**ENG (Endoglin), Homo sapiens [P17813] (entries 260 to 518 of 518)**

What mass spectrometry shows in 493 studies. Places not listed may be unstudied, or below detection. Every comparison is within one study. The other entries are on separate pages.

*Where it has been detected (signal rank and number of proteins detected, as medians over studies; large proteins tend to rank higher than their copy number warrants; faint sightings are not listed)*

- HCT116 cells; rank 4900 of 9900 (2 studies, 3900 to 5900)
- U1 cells (Homo sapiens with Human immunodeficiency virus 1); rank 4000 of 6400 (1 study)
- KG-1a cells; rank 3900 of 6000 (1 study)
- HFFF-TERT fibroblasts (Homo sapiens with human cytomegalovirus); rank 3800 of 5800 (1 study)
- MDA-MB-468 cells; rank 4700 of 8800 (2 studies, 4400 to 5000)
- astrocytes; rank 3800 of 5600 (1 study)
- MIA PaCa-2 cells; rank 3900 of 6100 (6 studies, 3300 to 4200)
- head and neck squamous cell carcinoma tumor; rank 4800 of 9200 (1 study)
- astrocytes (Homo sapiens with Human immunodeficiency virus 1 with Severe acute respiratory syndrome coronavirus 2); rank 3800 of 5600 (1 study)
- EGI-1 cells; rank 3900 of 5800 (1 study)
- OVCAR-8 cells; rank 4200 of 6600 (1 study)
- colorectal tumor; rank 5100 of 10000 (1 study)
- soleus muscle; rank 3900 of 5800 (1 study)
- CD34+ hematopoietic stem/progenitor cells; rank 4300 of 7000 (1 study)
- PSN1 cells; rank 4900 of 8900 (1 study)
- astrocytes (Homo sapiens with Severe acute respiratory syndrome coronavirus 2); rank 3900 of 5600 (1 study)
- MV4-11 cells; rank 4500 of 7400 (3 studies, 4400 to 6300)
- PEO1 cells; rank 4100 of 6300 (1 study)
- ovarian tumor; rank 4500 of 7300 (3 studies, 2100 to 4900)
- PC-3 cells; rank 4800 of 8300 (2 studies, 3800 to 5800)
- MM1 cells; rank 4100 of 5900 (1 study)
- mammary xenograft tumor (Homo sapiens with Mus musculus); rank 4800 of 8300 (1 study)
- exocrine pancreas; rank 4400 of 6700 (1 study)
- PLB-985 cells; rank 4100 of 5900 (1 study)
- N/TERT-1 keratinocytes; rank 4500 of 6900 (1 study)
- SEM cells; rank 4900 of 8100 (1 study)
- tumor; rank 4300 of 6200 (1 study)
- MelJuSo cells; rank 4600 of 6700 (1 study)
- Huh7 cells; rank 5300 of 8600 (2 studies, 3300 to 7200)
- mobilized peripheral blood CD34+ cells; rank 5200 of 8300 (1 study)
- LM2 cells; rank 4900 of 7400 (1 study)
- LS180 cells; rank 6000 of 11000 (1 study)
- HEK293 cells; rank 6100 of 11000 (1 study)
- embryoid bodies; rank 5600 of 9000 (1 study)
- PANC-1 cells; rank 5400 of 8400 (3 studies, 3600 to 5900)
- embryonic stem cells; rank 5600 of 9000 (1 study)
- U2OS cells; rank 5600 of 8800 (2 studies, 5100 to 6200)
- MCF7 cells; rank 5600 of 8600 (1 study)
- HT-29 cells; rank 6100 of 9400 (2 studies, 5500 to 6700)

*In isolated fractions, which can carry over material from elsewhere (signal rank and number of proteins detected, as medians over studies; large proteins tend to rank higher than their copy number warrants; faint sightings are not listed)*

- HF-TERT fibroblasts, cell surface (Homo sapiens with human cytomegalovirus); rank 27 of 1700 (1 study)
- SUP-B15 cells, cell surface; rank 33 of 2300 (1 study)
- pancreatic stellate cells, cell surface; rank 29 of 1800 (1 study)
- HFFF-TERT fibroblasts, cell surface; rank 37 of 1900 (2 studies, 35 to 39)
- HUVEC, extracellular matrix deposit; rank 41 of 1700 (1 study)
- monocytes, cell surface; rank 29 of 500 (1 study)
- MIA PaCa-2 cells, cell surface; rank 52 of 1300 (1 study)
- endothelial cells, insoluble aggregate fraction; rank 17 of 90 (1 study)
- THP-1 cells, cell surface; rank 45 of 540 (1 study)
- PANC-1 cells, cell surface; rank 81 of 1400 (1 study)
- placental mesenchymal stromal cells, extracellular vesicles; rank 89 of 880 (1 study)
- umbilical vein endothelial cells, mitochondria; rank 170 of 2900 (1 study)
- vascular smooth muscle cells, extracellular vesicles; rank 150 of 2300 (2 studies, 100 to 200)
- RS4;11 cells, cell surface; rank 170 of 2600 (1 study)
- endothelial cells, soluble fraction; rank 81 of 530 (1 study)
- B-ALL cell lines, cell surface; rank 100 of 750 (1 study)
- cardiac progenitor cells, extracellular vesicles; rank 140 of 1100 (1 study)
- TOM-1 cells, cell surface; rank 220 of 2300 (1 study)
- REH cells, cell surface; rank 230 of 2300 (1 study)
- Ewing sarcoma xenograft tumors, plasma membrane (Homo sapiens with Mus musculus); rank 210 of 1800 (1 study)
- MRC-5 cells, membranes; rank 270 of 2800 (1 study)
- glomerulus, cellular fraction; rank 250 of 2300 (1 study)
- SEM cells, cell surface; rank 260 of 2400 (1 study)
- BV-173 cells, cell surface; rank 280 of 2500 (1 study)
- blood serum, depleted of abundant proteins; rank 200 of 1100 (1 study)
- fibroblasts, culture medium; rank 240 of 1300 (1 study)
- PANC-1 cells, extracellular vesicles; rank 340 of 2500 (1 study)
- SK-N-AS cells, plasma membrane; rank 470 of 4400 (1 study)
- umbilical vein endothelial cells, mitochondria (Homo sapiens with Acinetobacter baumannii); rank 360 of 2600 (1 study)
- MRC-5 cells, extracellular vesicles; rank 210 of 830 (1 study)
- OVCAR-8 cells, cell surface; rank 280 of 1300 (1 study)
- pancreatic cancer cell lines, cell surface; rank 460 of 3600 (1 study)
- endothelial cells, extracellular vesicles; rank 260 of 1100 (1 study)
- MIA PaCa-2 cells, membranes; rank 390 of 2300 (1 study)
- fibroblasts, mitochondria; rank 420 of 2300 (1 study)
- trophectoderm stem cells, extracellular vesicles; rank 410 of 2300 (1 study)
- engineered vascular tissue, soluble extract; rank 780 of 8100 (1 study)
- HUVEC, culture medium; rank 490 of 3100 (1 study)
- blood plasma, depleted of abundant proteins; rank 290 of 1100 (3 studies, 260 to 300)
- N/TERT keratinocytes, cell surface; rank 490 of 2800 (1 study)
- kidney tubulointerstitium, cellular fraction; rank 410 of 2000 (1 study)
- fibroblasts, organelles; rank 780 of 6700 (1 study)
- carotid atherosclerotic plaque, extracellular vesicles; rank 310 of 1100 (1 study)
- SH-SY5Y cells, plasma membrane; rank 670 of 4600 (1 study)
- cerebral cortex, microvessels; rank 770 of 6100 (1 study)
- lung, extracellular vesicles; rank 430 of 1800 (1 study)
- MDA-MB-231 cells, extracellular vesicles; rank 440 of 1900 (3 studies, 270 to 510)
- fibroblasts, mitochondria-enriched membranes; rank 560 of 3100 (1 study)
- fibroblasts, organelles (Homo sapiens with Murine respirovirus); rank 850 of 6700 (1 study)
- myoblasts, membranes; rank 610 of 3000 (1 study)
- primary NK cells, extracellular vesicles; rank 470 of 1700 (1 study)
- SH-SY5Y cells, cell surface; rank 570 of 2300 (1 study)
- IMR-90 cells, soluble fraction; rank 1000 of 7100 (1 study)
- foreskin fibroblasts, cytoplasm; rank 1000 of 5900 (1 study)
- ascites, extracellular vesicles; rank 730 of 2900 (1 study)
- mesenchymal stromal cells, extracellular vesicles; rank 640 of 2200 (1 study)
- KOPN-8 cells, cell surface; rank 640 of 2100 (1 study)
- white matter, extracellular vesicles; rank 1000 of 3500 (1 study)
- metastatic melanoma tissue, extracellular vesicles; rank 1300 of 6000 (1 study)
- engineered vascular tissue, ECM-enriched extract (guanidine); rank 1700 of 7800 (1 study)
- IMR-90 cells, insoluble fraction; rank 1900 of 7300 (1 study)
- fibroblasts, nucleus (Homo sapiens with Murine respirovirus); rank 1900 of 6600 (1 study)
- fibroblasts, nucleus; rank 2000 of 6600 (1 study)
- glioblastoma cells, mitochondria-associated membranes; rank 2200 of 7500 (1 study)

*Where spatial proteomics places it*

- plasma membrane; U2OS cells, MRC-5 cells, fibroblasts, HFFF2 cells, SGBS preadipocytes

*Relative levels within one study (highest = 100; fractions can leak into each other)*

- pleura cancer cell lines 100, central nervous system cancer cell lines 61, thyroid cancer cells 54, bone cancer cell lines 38, down to prostate cancer cell lines 4
- HBMEC/ciB cells plasma membrane 100, HBMEC/ciB cells crude membranes 55, hCMEC/D3 cells plasma membrane 10, hCMEC/D3 cells crude membranes 5
- HCC1187 cells 100, BT-549 cells 65, HCC1569 cells 59, HCC1937 cells 46, down to LCC2 cells 15
- MDA-MB-157 cells 100, SUM149PT cells 62, HCC38 cells 54, BT-20 cells 50, down to MCF7 cells 15
- HCC2157 cells 100, HCC1937 cells 64, HCC1599 cells 54, MDA-MB-468 cells 50, down to MDA-MB-453 cells 27
- hepatic stellate cells 100, liver sinusoidal endothelial cells 49, Kupffer cells 14
- foreskin fibroblasts 100, embryoid bodies 5, induced pluripotent stem cells 5
- foreskin fibroblasts 100, embryoid bodies 18, embryonic stem cells 16
- foreskin fibroblasts 100, embryoid bodies 17, embryonic stem cells 17
- ECRF24 cells 100, Caki-1 cells 1
- SUP-B15 cells cell surface 100, TOM-1 cells cell surface 17, RS4;11 cells cell surface 14, REH cells cell surface 13, down to EBV B lymphoblastoid cells cell surface 1
- ME-1 cells 100, U-937 cells 96, SKM-1 cells 94, SET-2 cells 87, down to EOL-1 cells 7
- RPMI-7951 cells 100, SK-MEL-3 cells 80, SH-4 cells 34, G-361 cells 31, down to SK-MEL-1 cells 8
- SUP-B15 cells 100, ALL-PO cells 63, 697 cells 39, COG-LL-355h cells 37, down to RPMI-8402 cells 4
- SU.86.86 cells 100
- HUVEC 100, iPSC-derived endothelial cells 22
- SK-N-AS cells 100, HEK293T cells 1
- HLE cells 100, HLF cells 98, PH5CH hepatocytes 46, HuH-6 cells 25
- NCI-H1975 cells 100, BLM cells 86, SK-MEL-147 cells 52, LPS141 cells 52, down to SK-MEL-2 cells 13
- cancer-associated fibroblasts culture medium 100, pancreatic cancer cell lines culture medium 64, colorectal cancer cell lines culture medium 57, lung cancer cell lines culture medium 51
- HLE cells 100, HLF cells 97, PH5CH-LTm cells 63, PH5CM-LTb1 cells 47, down to Huh-6 cells 25
- NCI-H1975 cells culture medium 100, NCI-H1437 cells culture medium 13
- GIN31 cells membranes 100, GIN8 cells membranes 92
- pancreatic stellate cells 100, PANC-1 and stellate cell co-culture 27
- ES-2 cells 100, JHOC-5 cells 16
- fractions of MDA-MB-231 cells: large extracellular vesicles 100, motile vesicles 39, small extracellular vesicles 30, blebbisomes 21

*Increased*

- 6 Gy irradiation (48 h) vs untreated, in PBRM1 knockout cells — human 1BR3-hTERT immortalized fibroblasts — 1.5x (n=2)
- doxycycline-induced EWSR1-FLI1 knockdown vs untreated — human A673 Ewing sarcoma cells with doxycycline-inducible EWSR1-FLI1 shRNA — 2x (n=3)
- TGS1 knockdown vs control shRNA — human acute myeloid leukaemia cells — 1.7x (n=3)
- osteogenic induction for 14 days vs growth medium (day 0), mock control cells — human ASC/TERT1 adipose-derived mesenchymal stem cells carrying an empty vector — 8x (n=3)
- osteogenic induction for 14 days vs growth medium (day 0), control shRNA cells — human ASC/TERT1 adipose-derived mesenchymal stem cells carrying a control shRNA vector — 3.2x (n=3)
- EBV infection (4 days) vs uninfected — primary B cells isolated from human peripheral blood and cultured — 2.5x (n=3)
- EBV infection (7 days) vs uninfected — primary B cells isolated from human peripheral blood and cultured — 2.5x (n=3)
- EBV infection (14 days) vs uninfected — primary B cells isolated from human peripheral blood and cultured — 2.2x (n=3)
- EBV infection (28 days) vs uninfected — primary B cells isolated from human peripheral blood and cultured — 2.2x (n=3)
- 50 µM morphine (24 h) vs untreated — extracellular vesicles released by primary human brain microvascular endothelial cells grown in culture — 1.9x (n=3)
- inflamed Crohn's disease vs non-IBD control — colon mucosa from surgical resections of humans — 2x (n=8)
- 1% O2 vs 20% O2 for 7 days — primary human coronary artery endothelial cells cultured for 7 days — 1.9x (n=5)
- doxycycline-induced EWSR1-FLI1 knockdown vs untreated — human EW-1 Ewing sarcoma cells with doxycycline-inducible EWSR1-FLI1 shRNA — 1.6x (n=3)
- simvastatin (25 µM, 48 h) vs vehicle control — human HepG2 cells — 2x (n=3, technical repeats)
- day 60 vs day 5 of maturation, wild type — human iPSC-derived cardiomyocytes — quantified only in WT day 60 flat (n=3)
- day 60 vs day 5 of maturation, cTnC D65A mutant — human iPSC-derived cardiomyocytes — quantified only in D65A day 60 flat (n=3)
- iPSC-derived endothelial cells (day 21) vs undifferentiated iPSCs — human iPSC-derived endothelial cells vs human induced pluripotent stem cells — quantified only in iEC (n=3)
- pitavastatin (24 h) vs DMSO, in BRAF-inhibitor resistant cells — human K029A melanoma cells — 1.5x (n=3)
- chronic BRAF-inhibitor resistant vs parental, both DMSO-treated — human K029A melanoma cells — 1.4x (n=3)
- triciribine (24 h) vs DMSO (24 h) — human KASUMI-10 acute lymphoblastic leukemia cells — 1.3x (n=4)
- severe alcohol-related hepatitis vs healthy liver — RIPA-soluble protein fraction of human liver tissue — 3.4x (n=11)
- alcohol-related cirrhosis vs healthy liver — RIPA-soluble protein fraction of human liver tissue — 2.7x (n=11)
- CL1-5 cell line vs CL1-0 cell line — membrane proteins from human lung adenocarcinoma cell lines — quantified only in CL1-5 (n=3)
- TGFb vs serum-free medium alone — human LX2 hepatic stellate cells — 1.9x (n=3)
- TGF-β1 vs untreated — human LX-2 hepatic stellate cell line lysates — 1.9x (n=6)
- palbociclib (7 days) vs DMSO, in serum-containing medium — human MDA-MB-231 breast cancer cells — 2.1x (n=2)
- palbociclib (7 days) vs DMSO, serum-free medium for the last 24 h — human MDA-MB-231 breast cancer cells — 1.6x (n=3)
- M2c (M-CSF, then IL-10) vs M1 (GM-CSF, then LPS and IFN-γ) — primary human monocyte-derived macrophages differentiated in vitro from blood CD14+ monocytes — 2.7x (n=4)
- metformin vs no metformin, both with IFN-gamma — human monocyte-derived macrophages — 1.6x (n=8)
- TGF-beta (24 h) vs unstimulated — human NCI-H1975 lung carcinoma cells — 1.6x (n=3)
- EZH2 inhibitor vs DMSO — human OCI-Ly8 diffuse large B cell lymphoma cells — 1.7x (n=4)
- DOT1L inhibitor plus EZH2 inhibitor vs DMSO — human OCI-Ly8 diffuse large B cell lymphoma cells — 2.7x (n=4)
- DOT1L inhibitor vs DMSO — human SU-DHL-6 diffuse large B cell lymphoma cells — 1.6x (n=4)
- EZH2 inhibitor vs DMSO — human SU-DHL-6 diffuse large B cell lymphoma cells — 1.6x (n=4)
- DOT1L inhibitor plus EZH2 inhibitor vs DMSO — human SU-DHL-6 diffuse large B cell lymphoma cells — 2.5x (n=4)
- PMA-differentiated M0 macrophages vs undifferentiated THP-1 monocytes — PMA-differentiated human THP-1 macrophages vs human THP-1 cells — 2.4x (n=3)
- prostratin vs untreated — human U1 promonocytic cells latently infected with HIV-1 — 1.8x (n=3)
- prostratin vs untreated — human U937 promonocytic cells — 1.3x (n=3)
- 1 nM R1881 for 28 h vs DMSO — human VCaP prostate cancer cells after 2 days in hormone-deprived medium — 2x (n=3)

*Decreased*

- thalidomide-degrader-resistant vs parental — human A1847 ovarian cancer cells — 1.8x (n=4)
- riboflavin-deficient vs 1 µM riboflavin medium, 144 h — human A375 melanoma cells — 1.8x (n=5)
- CR-1-31-B (10 nM, 36 h) vs DMSO — human A375 melanoma cells — 1.7x (n=4)
- CR-1-31-B (10 nM, 36 h) vs DMSO — BRAF-inhibitor-resistant human A375R melanoma cells selected with PLX4032 — 2.1x (n=4)
- adrenocortical tumour vs normal adrenal tissue — adrenal gland tissue from children — 2x (n=32)
- activated platelet-rich plasma vs platelet-poor plasma — blood plasma fractions of elderly patients after depletion of abundant proteins — 1.5x (n=32)
- COVID-19 patients vs healthy controls — high-abundance-protein-depleted serum from adult humans — 1.5x (n=7)
- IFN-gamma vs untreated — concentrated conditioned medium of human bone marrow-derived multipotent stromal cells cultured in serum-free medium — 1.6x (n=4)
- Plasmax vs EMEM culture medium — human CRL-1620 brain cancer cells — 2x (n=3)
- Torin vs DMSO — cultured human cells (FamC set) — 1.3x (n=4)
- rosiglitazone vs solvent control — adipocytes differentiated in culture from stromal vascular fraction cells of human subcutaneous adipose tissue — 1.5x (n=7)
- polychromatophilic stage vs late basophilic stage — FACS-sorted erythroid cells from in vitro differentiation of human CD34+ hematopoietic stem and progenitor cells — 3.4x (n=4)
- 14 days on 2D polystyrene vs day 0 — CD34-positive hematopoietic stem cells from mobilized peripheral blood of healthy donors, expanded in vitro — 2.3x (n=4)
- 14 days on 3D PDMS scaffolds vs day 0 — CD34-positive hematopoietic stem cells from mobilized peripheral blood of healthy donors, expanded in vitro — 2.1x (n=4)
- monkeypox virus infection (24 h) vs mock infection (24 h) — human HFF-1 foreskin fibroblast cells — 1.7x (n=5)
- vaccinia virus infection (18 h) vs mock — human HFFF-TERT fibroblasts, cell-surface glycoprotein enrichment — 1.4x (n=2)
- narciclasine (24 h) vs DMSO — human HMC3 microglial cells — 2.2x (n=3)
- miR-940 overexpression vs control pre-miR transfection — human HT-1080 fibrosarcoma cells — 2.6x (n=4)
- elesclomol with CuCl2 vs vehicle (DMSO) — human HT-1080 fibrosarcoma cells — 1.3x (n=3)
- NCGC-6782 (1 µM, 24 h) vs DMSO — human HT-1080 cells — 1.7x (n=4)
- iPSC 201B7 vs parental dermal fibroblasts — human induced pluripotent stem cells 201B7 vs human dermal fibroblasts HDF1388 in culture — quantified only in Fibroblasts (n=3)
- IFNγ plus LPS (48 h) vs untreated — macrophages differentiated from human induced pluripotent stem cells — 2x (n=3)
- IFNγ plus LPS vs IL-4 (48 h) — macrophages differentiated from human induced pluripotent stem cells — 1.7x (n=3)
- LPS (6 h) vs unstimulated — human iPSC-derived macrophages (KOLF2 line) differentiated in culture — 2.4x (n=3)
- differentiation day 1 (24 h) vs proliferating myoblasts (day -1) — immortalized human KM155C25 skeletal muscle satellite cells — 1.7x (n=3)
- differentiation day 2 (48 h) vs proliferating myoblasts (day -1) — immortalized human KM155C25 skeletal muscle satellite cells — 2x (n=3)
- differentiation day 3 (72 h) vs proliferating myoblasts (day -1) — immortalized human KM155C25 skeletal muscle satellite cells — 2.1x (n=3)
- differentiation day 4 (96 h) vs proliferating myoblasts (day -1) — immortalized human KM155C25 skeletal muscle satellite cells — 1.9x (n=3)
- hepatocellular carcinoma vs intrahepatic cholangiocarcinoma on normal liver — fresh-frozen tumour tissue from patients with liver or bile duct cancers — 5.2x (n=6)
- TNF (24 h) vs untreated — cultured human lung microvascular endothelial cells — 1.7x (n=3)
- squamous cell carcinoma vs adenocarcinoma — early-stage non-small cell lung cancer tumours — 1.3x (n=32)
- A-83-01 vs no inhibitor, both with TGFb — human LX2 hepatic stellate cells — 2.1x (n=3)
- 25% cell-free amniotic fluid vs none, both with TGFb — human LX2 hepatic stellate cells — 1.7x (n=3)
- IFNγ (250 U/ml, 48 h) vs untreated — human MD55A3 melanoma cells — 17x (n=2)
- radioresistant vs parental (radiosensitive) — human MDA-MB-231 triple-negative breast cancer cells — 2.5x (n=3)
- CPYPP (10 µM, 24 h) vs untreated — human MDA-MB-435 cells — 2.2x (n=2)
- crenolanib plus HPI-1 combination vs DMSO control — human MOLM-14 acute myeloid leukemia cells — 1.5x (n=3)
- 100 nM crenolanib vs DMSO control — extracellular vesicles secreted by human MOLM-14 acute myeloid leukemia cells — 1.4x (n=3)
- IGF1 supplementation vs none, day 3 of differentiation — primary human myotubes differentiated in culture from skeletal muscle myoblasts in serum-free medium — 1.9x (n=4)
- IGF1 supplementation vs none, day 5 of differentiation — primary human myotubes differentiated in culture from skeletal muscle myoblasts in serum-free medium — 2.4x (n=4)
- IGF1 supplementation vs none, day 7 of differentiation — primary human myotubes differentiated in culture from skeletal muscle myoblasts in serum-free medium — 2.8x (n=4)
- IGF1 supplementation vs none, day 8 of differentiation — primary human myotubes differentiated in culture from skeletal muscle myoblasts in serum-free medium — 2.6x (n=4); this study has 4 more such comparisons
- RMC-7977 (168 h) vs DMSO — human PANC-1 pancreatic cancer cells — 1.9x (n=3)
- sotorasib (3 days) vs DMSO — human pancreatic ductal adenocarcinoma cells — 1.6x (n=3)
- rosiglitazone vs DMSO (4 days) — in vitro differentiated human SGBS adipocytes — 1.9x (n=4)
- 10 µM TBBPA vs DMSO (4 days) — in vitro differentiated human SGBS adipocytes — 1.6x (n=4)
- 10 µM TBBPS vs DMSO (4 days) — in vitro differentiated human SGBS adipocytes — 2.6x (n=4)
- 10 µM TCBPA vs DMSO (4 days) — in vitro differentiated human SGBS adipocytes — 1.6x (n=4); this study has 4 more such comparisons
- differentiated vs undifferentiated, wild type — human SH-SY5Y neuroblastoma cells — quantified only in Undiff WT (n=3)
- CDS2 knockout vs control sgRNA — human SK-MEL-2 melanoma cells — 2x (n=4)
- periprosthetic joint infection vs non-infectious arthroplasty failure — sonicate fluid from arthroplasty components removed at revision surgery from people — 1.6x (n=24)
- BAP1 overexpression vs control, after syncytiotrophoblast differentiation — syncytiotrophoblasts differentiated in culture from human trophoblast stem cells — 1.6x (n=3)
- LPS (100 ng/ml, 8 h) vs unstimulated — PMA-differentiated human THP-1 cells expressing dCas9-KRAB (CRISPRi) — 1.7x (n=6)
- MVA infection with cytosine arabinoside (12 h) vs mock-infected (12 h) — PMA-differentiated human THP-1 macrophages — 1.4x (n=2)
- heat-inactivated MVA (12 h) vs mock-infected (12 h) — PMA-differentiated human THP-1 macrophages — 1.4x (n=2)
- CKD stage 3 vs healthy controls — urine of adult people — 2.2x (n=6)
- CKD stage 5 vs healthy controls — urine of adult people — 7.8x (n=6)
- CKD stage 5 vs CKD stage 1 — urine of adult people — 4.1x (n=9)

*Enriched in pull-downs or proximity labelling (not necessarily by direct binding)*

- anti-PD-L1 proximity biotinylation pull-down vs IgG1 isotype control — streptavidin pull-downs of surface proximity-biotinylated proteins from human BLM melanoma cells — 4.4x (n=3)
- mEGFP-STXBP5 VAMP-like domain pull-down vs mEGFP alone — GFP-nanobody pull-downs from human endothelial cells expressing mEGFP-tagged proteins — 2.9x (n=3)
- galectin-9 IP vs isotype IgG IP — anti-galectin-9 immunoprecipitates from human monocyte-derived dendritic cells vs anti-IgG isotype control immunoprecipitates from human monocyte-derived dendritic cells — quantified only in Gal9 IP (n=3)
- Ac4GalNAz-labelled pull-down vs vehicle (DMSO) pull-down — streptavidin pull-downs of newly synthesized extracellular matrix proteins from human NCI-H358 lung carcinoma cells grown in decellularized rat lung scaffolds — quantified only in scaffold Ac4GalNAz (n=3)
- surface-biotinylated capture vs control capture, normoxia — streptavidin pull-downs from human U87MG glioma cells — quantified only in Surface normoxia (n=3)
- endocytosed biotinylated capture vs control capture, normoxia — streptavidin pull-downs from human U87MG glioma cells — quantified only in Endocytosed normoxia (n=3)

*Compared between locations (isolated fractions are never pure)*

- embryonal carcinoma cells vs foreskin fibroblasts — Homo sapiens — quantified only in Fibroblasts (n=3)
- blood outgrowth endothelial cells vs umbilical vein endothelial cells, both untreated — Homo sapiens — 2.5x higher (n=3)
- CAF secretome vs colorectal cancer cell secretome — Homo sapiens culture medium — 1.7x higher (n=9)
- cancer-associated fibroblasts vs cancer cell lines — Homo sapiens — 20x higher (n=3)
- P1 subpopulation vs unfractionated bulk sEVs — Homo sapiens cardiac progenitor cells extracellular vesicles — 2.7x higher (n=4)
- P2 subpopulation vs unfractionated bulk sEVs — Homo sapiens cardiac progenitor cells extracellular vesicles — 1.7x higher (n=4)
- P1 vs P2 subpopulation — small extracellular vesicles from human cardiac progenitor cell cultures, SEC-separated — 1.8x higher (n=4)
- isolated cerebral vessels vs bulk cortical tissue — cortical brain tissue of healthy adult humans — 27x higher (n=4)
- cultured fibroblasts vs cultured keratinocytes — Homo sapiens — quantified only in fibroblasts (n=5)
- embryonic stem cells vs foreskin fibroblasts — Homo sapiens — quantified only in Fibroblasts (n=3)
- fibroblasts vs embryonic stem cells — Homo sapiens — 4.8x higher (n=3)
- fibroblasts vs iPSCs — Homo sapiens — 20x higher (n=3)
- foreskin fibroblasts vs H9 embryonic stem cells — Homo sapiens — 5.9x higher (n=3)
- foreskin fibroblasts vs HS980 embryonic stem cells — Homo sapiens — 5.7x higher (n=3)
- nuclear vs cytoplasmic fraction, mock-infected — Homo sapiens foreskin fibroblasts — 3x lower (n=3)
- plasma membrane vs crude membrane in HBMEC/ciB cells — Homo sapiens HBMEC/ciB cells — 1.8x higher (n=3)
- HBMEC/ciB vs hCMEC/D3 plasma membrane — Homo sapiens plasma membrane — 9.7x higher (n=3)
- plasma membrane vs crude membrane in hCMEC/D3 cells — Homo sapiens hCMEC/D3 cells — 1.8x higher (n=3)
- immortalized HCMEC/D3 cells vs primary HBMVEC — Homo sapiens — 6.4x lower (n=3)
- hepatic stellate cells vs hepatocytes — Homo sapiens — quantified only in Stellate cells (n=3)
- HLE cells vs PH5CH hepatocytes — Homo sapiens — 2.2x higher (n=3)
- HUVECs vs iPSCs — Homo sapiens — quantified only in HUVEC (n=3)
- stroma vs tumor epithelium — Homo sapiens — 4.2x higher (n=15)
- right atrium vs left atrium — human heart tissue biopsies from patients undergoing mitral valve surgery — 3.3x higher (n=3)
- RS4;11 B-ALL cells vs EBV B lymphoblastoid cells — Homo sapiens cell surface — 27x higher (n=3)
- extracellular vesicles vs whole cell lysate — Homo sapiens trophectoderm stem cells — 36x higher (n=6)